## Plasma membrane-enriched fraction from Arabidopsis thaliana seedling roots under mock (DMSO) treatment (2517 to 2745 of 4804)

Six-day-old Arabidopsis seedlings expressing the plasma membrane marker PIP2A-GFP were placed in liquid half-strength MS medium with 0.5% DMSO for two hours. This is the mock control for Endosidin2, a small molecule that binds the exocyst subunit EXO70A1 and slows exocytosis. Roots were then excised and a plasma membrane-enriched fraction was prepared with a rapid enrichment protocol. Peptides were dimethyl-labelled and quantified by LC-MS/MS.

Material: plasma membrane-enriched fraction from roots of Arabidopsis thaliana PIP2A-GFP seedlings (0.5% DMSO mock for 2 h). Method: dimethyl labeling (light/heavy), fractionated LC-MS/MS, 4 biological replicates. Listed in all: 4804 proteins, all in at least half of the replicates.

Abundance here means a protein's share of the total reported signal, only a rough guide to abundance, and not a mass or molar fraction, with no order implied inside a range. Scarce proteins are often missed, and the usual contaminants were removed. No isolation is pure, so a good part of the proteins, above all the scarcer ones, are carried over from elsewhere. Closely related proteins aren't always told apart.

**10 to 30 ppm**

| Gene or accession | Accession | Protein | Annotated in |
| --- | --- | --- | --- |
| 4CLL7 | Q9M0X9 | 4-coumarate--CoA ligase-like 7 | peroxisome |
| AAO4 | Q7G191 | Aldehyde oxidase 4 | cytoplasm |
| AAP1 | Q42400 | Amino acid permease 1 | cell membrane |
| accD | P56765 | Acetyl-coenzyme A carboxylase carboxyl transferase subunit beta, chloroplastic | plastid and chloroplast |
| ACS12 | Q8GYY0 | Probable aminotransferase ACS12 |  |
| ACX1 | O65202 | Peroxisomal acyl-coenzyme A oxidase 1 | peroxisome |
| ACX2 | O65201 | Acyl-coenzyme A oxidase 2, peroxisomal | peroxisome |
| AIG2B | Q9MBH2 | Protein AIG2 B |  |
| ALB3L3 | Q0WUC5 | ALBINO3-like protein 3, mitochondrial | mitochondrion |
| ALDH7B4 | Q9SYG7 | Aldehyde dehydrogenase family 7 member B4 |  |
| APC1 | Q9FLS8 | Calcium-dependent mitochondrial ATP-magnesium/phosphate carrier protein 1 | mitochondrion |
| APS1 | Q9LIK9 | ATP sulfurylase 1, chloroplastic | plastid and chloroplast |
| ARAC10 | O82481 | Rac-like GTP-binding protein ARAC10 | membrane and cytoplasm |
| ARP7 | Q8L4Y5 | Actin-related protein 7 | nucleus and cytoplasm |
| ASN2 | Q9LV77 | Asparagine synthetase [glutamine-hydrolyzing] 2 |  |
| ASP5 | P46248 | Aspartate aminotransferase, chloroplastic | plastid and chloroplast |
| At1g02360 | AT1G02360 | Chitinase family protein |  |
| AT1G05960 | AT1G05960 | ARM repeat superfamily protein |  |
| At1g06010 | AT1G06010 | unknown protein |  |
| At1g06550 | Q9SHJ8 | 3-hydroxyisobutyryl-CoA hydrolase-like protein 5 |  |
| AT1G11905 | AT1G11905 | B-cell receptor-associated protein 31-like |  |
| At1g12760 | Q9LN71 | E3 ubiquitin-protein ligase At1g12760 | membrane |
| AT1G14940 | AT1G14940 | Polyketide cyclase/dehydrase and lipid transport superfamily protein |  |
| At1g16790 | AT1G16790 | ribosomal protein-related |  |
| AT1G21080 | AT1G21080 | DNAJ heat shock N-terminal domain-containing protein |  |
| At1g24050 | AT1G24050 | RNA-processing, Lsm domain |  |
| At1g25320 | AT1G25320 | Leucine-rich repeat protein kinase family protein |  |
| At1g26550 | AT1G26550 | FKBP-like peptidyl-prolyl cis-trans isomerase family protein |  |
| At1g29025 | AT1G29025 | Calcium-binding EF-hand family protein |  |
| At1g30440 | Q9S9Q9 | BTB/POZ domain-containing protein At1g30440 |  |
| At1g31730 | Q8L7A9 | AP-4 complex subunit epsilon | Golgi and membrane |
| AT1G33470 | AT1G33470 | RNA-binding (RRM/RBD/RNP motifs) family protein |  |
| At1g33680 | AT1G33680 | KH domain-containing protein |  |
| AT1G48210 | AT1G48210 | Protein kinase superfamily protein |  |
| At1g61670 | AT1G61670 | Lung seven transmembrane receptor family protein |  |
| AT1G63830 | AT1G63830 | PLAC8 family protein |  |
| At1g67410 | AT1G67410 | Exostosin family protein |  |
| At1g73230 | Q9CAT7 | Nascent polypeptide-associated complex subunit beta |  |
| AT1G78260 | AT1G78260 | RNA-binding (RRM/RBD/RNP motifs) family protein |  |
| At2g26230 | O04420 | Uricase | peroxisome |
| At2g33630 | AT2G33630 | NAD(P)-binding Rossmann-fold superfamily protein |  |
| At2g34970 | AT2G34970 | Trimeric LpxA-like enzyme |  |
| At2g36290 | AT2G36290 | alpha/beta-Hydrolases superfamily protein |  |
| AT2G41600 | AT2G41600 | Mitochondrial glycoprotein family protein |  |
| At2g45520 | AT2G45520 | unknown protein |  |
| At2g46780 | AT2G46780 | RNA-binding (RRM/RBD/RNP motifs) family protein |  |
| At3g07030 | AT3G07030 | Alba DNA/RNA-binding protein |  |
| At3g13860 | Q93ZM7 | Chaperonin CPN60-like 2, mitochondrial | mitochondrion |
| AT3G15610 | AT3G15610 | Transducin/WD40 repeat-like superfamily protein |  |
| AT3G18370.1 | AT3G18370.1 | C2 domain-containing protein |  |
| At3g19340 | AT3G19340 | Protein of unknown function (DUF3754) |  |
| At3g20040 | Q56XE8 | Hexokinase-4 | mitochondrion |
| AT3G25150 | AT3G25150 | Nuclear transport factor 2 (NTF2) family protein with RNA binding (RRM-RBD-RNP motifs) domain |  |
| At3g47570 | C0LGP4 | Probable LRR receptor-like serine/threonine-protein kinase At3g47570 | cell membrane |
| AT3G52990 | AT3G52990 | Pyruvate kinase family protein |  |
| AT3G53750.1 | AT3G53750.1 | actin 3 |  |
| At3g59110 | AT3G59110 | Protein kinase superfamily protein |  |
| At3g62220 | AT3G62220 | Protein kinase superfamily protein |  |
| At3g62370 | AT3G62370 | heme binding |  |
| At4g00750 | Q9ZPH9 | Probable methyltransferase PMT15 | Golgi |
| At4g10480 | Q9SZY1 | Nascent polypeptide-associated complex subunit alpha-like protein 4 |  |
| At4g11860 | AT4G11860 | Protein of unknown function (DUF544) |  |
| At4g13270 | AT4G13270 | Late embryogenesis abundant (LEA) hydroxyproline-rich glycoprotein family |  |
| At4g14200 | AT4G14200 | Pentatricopeptide repeat (PPR) superfamily protein |  |
| At4g14305 | AT4G14305 | Peroxisomal membrane 22 kDa (Mpv17/PMP22) family protein |  |
| AT4G15820.1 | AT4G15820.1 | BEST Arabidopsis thaliana protein match is: embryo defective 1703 (TAIR:AT3G61780.1) |  |
| At4g21110 | AT4G21110 | G10 family protein |  |
| At4g22290 | AT4G22290 | Ubiquitin-specific protease family C19-related protein |  |
| AT4G38670 | AT4G38670 | Pathogenesis-related thaumatin superfamily protein |  |
| At5g01950 | AT5G01950 | Leucine-rich repeat protein kinase family protein |  |
| At5g07340 | Q38798 | Calnexin homolog 2 | endoplasmic reticulum |
| At5g11730 | AT5G11730 | Core-2/I-branching beta-1,6-N-acetylglucosaminyltransferase family protein |  |
| At5g11890 | AT5G11890 | FUNCTIONS IN: molecular_function unknown |  |
| At5g12260 | AT5G12260 | BEST Arabidopsis thaliana protein match is: glycosyltransferase family protein 2 (TAIR:AT5G60700.1) |  |
| At5g14170 | Q9FMT4 | SWI/SNF complex component SNF12 homolog | nucleus |
| At5g16010 | AT5G16010 | 3-oxo-5-alpha-steroid 4-dehydrogenase family protein |  |
| AT5G16520.1 | AT5G16520.1 | unknown protein |  |
| AT5G17170.1 | AT5G17170.1 | rubredoxin family protein |  |
| At5g26710 | O82462 | Glutamate--tRNA ligase, cytoplasmic | cytoplasm and cytosol |
| At5g27330 | AT5G27330 | Prefoldin chaperone subunit family protein |  |
| At5g27430 | Q53YF3 | Signal peptidase complex subunit 3B | endoplasmic reticulum |
| At5g27470 | Q39230 | Serine--tRNA ligase, cytoplasmic | cytoplasm and cytosol |
| At5g28840 | Q93VR3 | GDP-mannose 3,5-epimerase |  |
| AT5G35430.1 | AT5G35430.1 | Tetratricopeptide repeat (TPR)-like superfamily protein |  |
| At5g37710 | AT5G37710 | alpha/beta-Hydrolases superfamily protein |  |
| At5g38660 | AT5G38660 | acclimation of photosynthesis to environment |  |
| At5g39570 | Q9FKA5 | Uncharacterized protein At5g39570 |  |
| At5g49950 | AT5G49950 | alpha/beta-Hydrolases superfamily protein |  |
| AT5G50640.1 | AT5G50640.1 | CBS / octicosapeptide/Phox/Bemp1 (PB1) domains-containing protein |  |
| At5g53930 | AT5G53930 | unknown protein |  |
| AT5G54750 | AT5G54750 | Transport protein particle (TRAPP) component |  |
| At5g54830 | Q9FFU6 | Cytochrome b561, DM13 and DOMON domain-containing protein At5g54830 | membrane |
| AT5G57000 | AT5G57000 | unknown protein |  |
| At5g57460 | AT5G57460 | unknown protein |  |
| At5g62210 | AT5G62210 | Embryo-specific protein 3, (ATS3) |  |
| At5g64090 | AT5G64090 | FUNCTIONS IN: molecular_function unknown |  |
| AT5G64670.1 | AT5G64670.1 | Ribosomal protein L18e/L15 superfamily protein |  |
| At5g64816 | Q8L8Q8 | Uncharacterized protein At5g64816 |  |
| At5g64970 | Q9LV81 | Probable mitochondrial adenine nucleotide transporter BTL3 | mitochondrion |
| At5g65240 | C0LGX1 | Probable LRR receptor-like serine/threonine-protein kinase At5g65240 | cell membrane |
| AT5G66860.1 | AT5G66860.1 | Ribosomal protein L25/Gln-tRNA synthetase, anti-codon-binding domain |  |
| AT5G67540 | AT5G67540 | Arabinanase/levansucrase/invertase |  |
| ATL15 | Q9SK92 | E3 ubiquitin-protein ligase ATL15 | membrane |
| B120 | O81906 | G-type lectin S-receptor-like serine/threonine-protein kinase B120 | cell membrane |
| BAHD1 | Q9FI40 | BAHD acyltransferase At5g47980 |  |
| BCA1 | P27140 | Beta carbonic anhydrase 1, chloroplastic | plastid and chloroplast |
| CAD1 | Q9C7N2 | MACPF domain-containing protein CAD1 |  |
| CALS11 | Q9S9U0 | Callose synthase 11 | cell membrane |
| CB5LP | O22704 | Cytochrome B5-like protein | membrane |
| CCME | Q96326 | Cytochrome c-type biogenesis protein CcmE homolog, mitochondrial | mitochondrion |
| CCMFN1 | Q9T6H8 | Cytochrome c biogenesis CcmF N-terminal-like mitochondrial protein 1 | mitochondrion |
| CEL5 | Q2V4L8 | Endoglucanase 3 | secreted |
| CHI3 | Q8VZW3 | Probable chalcone--flavanone isomerase 3 |  |
| CHX16 | Q1HDT3 | Cation/H(+) antiporter 16 | membrane |
| CIP111 | Q9LET7 | Calmodulin-interacting protein 111 |  |
| CIP7 | O80386 | COP1-interacting protein 7 | nucleus |
| CIPK10 | Q9C562 | CBL-interacting serine/threonine-protein kinase 10 |  |
| CML27 | Q9LE22 | Probable calcium-binding protein CML27 |  |
| COBL9 | Q9FJ13 | COBRA-like protein 9 | cell membrane |
| COIL | Q8RWK8 | Coilin | nucleus and cajal body |
| CPK11/CPK4 | Q39016 | Calcium-dependent protein kinase 11 | cytoplasm and nucleus |
| CPK27 | Q9ZSA4 | Calcium-dependent protein kinase 27 | membrane |
| CYP21-3 | Q94A16 | Peptidyl-prolyl cis-trans isomerase CYP21-3, mitochondrial | mitochondrion |
| CYS6 | Q8H0X6 | Cysteine proteinase inhibitor 6 | secreted |
| DAD1 | Q39080 | Dolichyl-diphosphooligosaccharide--protein glycosyltransferase subunit DAD1 | endoplasmic reticulum |
| DIR6 | Q9SUQ8 | Dirigent protein 6 | secreted and extracellular space |
| DOT2 | Q9LFE0 | SART-1 family protein DOT2 | nucleus |
| DRP1B | Q84XF3 | Phragmoplastin DRP1B | cytoplasm and cytoskeleton |
| DTX27 | Q9FKQ1 | Protein DETOXIFICATION 27 | membrane |
| DTX54 | Q9LE20 | Protein DETOXIFICATION 54 | peroxisome |
| E1-BETA-2/PDH-E1 BETA | O64688 | Pyruvate dehydrogenase E1 component subunit beta-3, chloroplastic | plastid and chloroplast |
| ECA4 | Q9XES1 | Calcium-transporting ATPase 4, endoplasmic reticulum-type | membrane |
| ENODL9 | Q9LJU1 | Early nodulin-like protein 9 | cell membrane |
| ERDJ2B | F4JIN3 | DnaJ protein ERDJ2B | endoplasmic reticulum |
| ETR1 | P49333 | Ethylene receptor 1 | endoplasmic reticulum |
| EXO | Q9ZPE7 | Protein EXORDIUM | secreted and extracellular space |
| EXO84B | Q9LTB0 | Exocyst complex component EXO84B | cytoplasm and cytosol |
| FH6 | Q9FJX6 | Formin-like protein 6 | membrane |
| FLA12 | Q8LEE9 | Fasciclin-like arabinogalactan protein 12 | cell membrane |
| FLU | Q940U6 | Protein FLUORESCENT IN BLUE LIGHT, chloroplastic | plastid and chloroplast |
| G6PD5 | Q9LK23 | Glucose-6-phosphate 1-dehydrogenase 5, cytoplasmic | cytoplasm and cytosol |
| GAPCP1/GAPCP2 | Q9SAJ6 | Glyceraldehyde-3-phosphate dehydrogenase GAPCP1, chloroplastic | plastid and chloroplast |
| GER2 | Q9LMU0 | Putative GDP-L-fucose synthase 2 |  |
| GILP | Q94CD4 | GSH-induced LITAF domain protein | cell membrane |
| GLB1 | Q9ZST4 | Nitrogen regulatory protein P-II homolog | plastid and chloroplast |
| GSTU22 | Q8GYM1 | Glutathione S-transferase U22 | cytoplasm and cytosol |
| HACL | Q9LF46 | 2-hydroxyacyl-CoA lyase |  |
| HMA1 | Q9M3H5 | Probable cadmium/zinc-transporting ATPase HMA1, chloroplastic | plastid and chloroplast |
| HP30-1 | Q9SCK3 | Chloroplastic import inner membrane translocase subunit HP30-1 | plastid and chloroplast |
| HSP70-7 | Q9LTX9 | Heat shock 70 kDa protein 7, chloroplastic | plastid and chloroplast |
| HSP90-6 | F4JFN3 | Heat shock protein 90-6, mitochondrial | mitochondrion |
| IDH5 | Q945K7 | Isocitrate dehydrogenase [NAD] catalytic subunit 5, mitochondrial | mitochondrion |
| INT4/INT3 | O23492 | Inositol transporter 4 | cell membrane |
| KPHMT1 | O82357 | 3-methyl-2-oxobutanoate hydroxymethyltransferase 1, mitochondrial | mitochondrion |
| MSI4 | O22607 | WD-40 repeat-containing protein MSI4 | nucleus |
| MSR4 | P54150 | Peptide methionine sulfoxide reductase A4, chloroplastic | plastid and chloroplast |
| MSRA5 | Q9SL43 | Peptide methionine sulfoxide reductase A5 |  |
| MTHFR2 | O80585 | Methylenetetrahydrofolate reductase (NADH) 2 |  |
| MTPC3 | Q9M2P2 | Putative metal tolerance protein C3 | vacuole |
| NAT5 | Q8RWE9 | Nucleobase-ascorbate transporter 5 | membrane |
| NFD3 | Q8VZT8 | Small ribosomal subunit protein uS11m | mitochondrion |
| NIA2 | P11035 | Nitrate reductase [NADH] 2 |  |
| NIH | F4IDQ6 | DExH-box ATP-dependent RNA helicase DExH2 | nucleus |
| NIP1-1 | Q8VZW1 | Aquaporin NIP1-1 | membrane |
| NPF1.1 | Q8LPL2 | Protein NRT1/ PTR FAMILY 1.1 | cell membrane |
| NPF2.7 | Q9M1E2 | Protein NRT1/ PTR FAMILY 2.7 | cell membrane |
| NSP4 | O04316 | Thiohydroximate-O-sulfate sulfur/sulfate-lyase (nitrile-forming) NSP4 |  |
| NUP88 | Q9FFK6 | Nuclear pore complex protein NUP88 | nucleus and nuclear pore complex |
| OFUT16 | Q949U4 | O-fucosyltransferase 16 | membrane |
| OVA9 | Q8W4F3 | Glutamine--tRNA ligase, cytoplasmic | cytoplasm and cytosol |
| PAE11 | Q9FH82 | Pectin acetylesterase 11 | secreted and cell wall |
| PAP7 | Q8S341 | Purple acid phosphatase 7 | secreted |
| PAT05 | Q9M306 | Probable protein S-acyltransferase 5 | cell membrane |
| PAT19 | Q8L5Y5 | Probable protein S-acyltransferase 19 | cell membrane |
| PBL27 | Q1PDV6 | Serine/threonine-protein kinase PBL27 | cell membrane |
| PDIL2-3 | O48773 | Protein disulfide-isomerase 2-3 | endoplasmic reticulum |
| PDLP7 | Q0WPN8 | Plasmodesmata-located protein 7 | cell membrane and cell junction |
| PDP3 | Q9FNE4 | PWWP domain-containing protein 3 | nucleus |
| PEX11A | Q9FZF1 | Peroxisomal membrane protein 11A | peroxisome |
| PEX22 | Q9LSX7 | Peroxisome biogenesis protein 22 | peroxisome |
| PHO1;H3 | Q6R8G7 | Phosphate transporter PHO1 homolog 3 | cell membrane |
| PLC1 | Q39032 | Phosphoinositide phospholipase C 1 | cell membrane |
| PLC4 | Q944C1 | Phosphoinositide phospholipase C 4 | cytoplasm and cytosol |
| PME64 | Q8L7Q7 | Probable pectinesterase/pectinesterase inhibitor 64 | membrane |
| PNM1 | Q9FME4 | Small ribosomal subunit protein mL104 (rPPR9) | mitochondrion and nucleus |
| POT2 | O22881 | Potassium transporter 2 | cell membrane |
| PP2AA3 | Q38951 | Serine/threonine-protein phosphatase 2A 65 kDa regulatory subunit A gamma isoform | cytoplasm and cytosol |
| PRA1D | P93829 | PRA1 family protein D | endosome membrane |
| PRXIIF | Q9M7T0 | Peroxiredoxin-2F, mitochondrial | mitochondrion |
| PSAT1 | Q96255 | Phosphoserine aminotransferase 1, chloroplastic | plastid and chloroplast |
| PSKR1 | Q9ZVR7 | Phytosulfokine receptor 1 | cell membrane |
| PSL5 | Q9FN05 | Probable glucan 1,3-alpha-glucosidase | endoplasmic reticulum |
| PUP11 | Q9LPF6 | Probable purine permease 11 | membrane |
| PURA1 | Q9SKZ1 | Transcription factor Pur-alpha 1 | nucleus |
| PVA42 | Q8VYN2 | Vesicle-associated protein 4-2 |  |
| RABA1F | Q9FJH0 | Ras-related protein RABA1f | cell membrane |
| RBL3 | Q9LYP1 | RHOMBOID-like protein 3 | Golgi |
| RBL4 | F4JBM4 | RHOMBOID-like protein 4 | membrane |
| RBP45B | Q9SAB3 | Polyadenylate-binding protein RBP45B | nucleus |
| RD21C | Q9LT78 | Probable cysteine protease RD21C |  |
| RGP5 | Q9FFD2 | Probable UDP-arabinopyranose mutase 5 | cytoplasm and cytosol |
| RHM2 | Q9LPG6 | Trifunctional UDP-glucose 4,6-dehydratase/UDP-4-keto-6-deoxy-D-glucose 3,5-epimerase/UDP-4-keto-L-rhamnose-reductase RHM2 |  |
| RIN1 | Q9FMR9 | RuvB-like protein 1 | nucleus |
| RNU1 | Q42404 | U1 small nuclear ribonucleoprotein 70 kDa | nucleus and nucleoplasm |
| RPP2D | Q9LXM8 | Large ribosomal subunit protein P2w |  |
| rps12-A | P62126 | Small ribosomal subunit protein uS12cz/uS12cy | plastid and chloroplast |
| rps5 | P93014 | Small ribosomal subunit protein uS5c | plastid and chloroplast |
| RPS7 | P92557 | Small ribosomal subunit protein uS7m | mitochondrion |
| RPS9C | Q9FLF0 | Small ribosomal subunit protein uS4y |  |
| RRL | Q9FNB2 | Protein RETARDED ROOT GROWTH-LIKE | mitochondrion |
| SCYL2B | Q9C9H8 | SCY1-like protein 2 B | Golgi and prevacuolar compartment membrane |
| SD22 | Q39203 | G-type lectin S-receptor-like serine/threonine-protein kinase SD2-2 | cell membrane |
| SEC15B | F4JHH5 | Exocyst complex component SEC15B | cytoplasm and cytosol |
| SEC24C | Q9M081 | Protein transport protein SEC24 C | cytoplasmic vesicle and copii-coated vesicle membrane |
| SOL1 | Q9M9H7 | Carboxypeptidase SOL1 | endosome membrane |
| SPL2 | Q9SYH3 | E3 ubiquitin-protein ligase SPL2 | plastid and chloroplast |
| SRP-54C | P49967 | Signal recognition particle subunit SRP54 3 | cytoplasm and endoplasmic reticulum |
| STY13 | Q9ZQ31 | Serine/threonine-protein kinase STY13 |  |
| SUC3 | O80605 | Sucrose transport protein SUC3 | cell membrane |
| TDR | Q9FII5 | Leucine-rich repeat receptor-like protein kinase TDR | cell membrane |
| TOC120 | Q9LUS2 | Translocase of chloroplast 120, chloroplastic | plastid and chloroplast |
| UGGT | Q0WL80 | UDP-glucose:glycoprotein glucosyltransferase | endoplasmic reticulum |
| VCS | Q9LTT8 | Enhancer of mRNA-decapping protein 4 | cytoplasm and p-body |
| VPS39 | Q8L5Y0 | Vacuolar sorting protein 39 | cytoplasm and vacuole |
| VTI12 | Q9SEL5 | Vesicle transport v-SNARE 12 | Golgi and prevacuolar compartment membrane |
| WLIM2B | Q9M047 | LIM domain-containing protein WLIM2b | cytoplasm and cytoskeleton |
| XPO1 | Q9SMV6 | Protein EXPORTIN 1A | nucleus and nuclear pore complex |
| XTH12 | Q9FKL9 | Probable xyloglucan endotransglucosylase/hydrolase protein 12 | secreted and cell wall |
| YSL5 | Q9LUN2 | Probable metal-nicotianamine transporter YSL5 | membrane |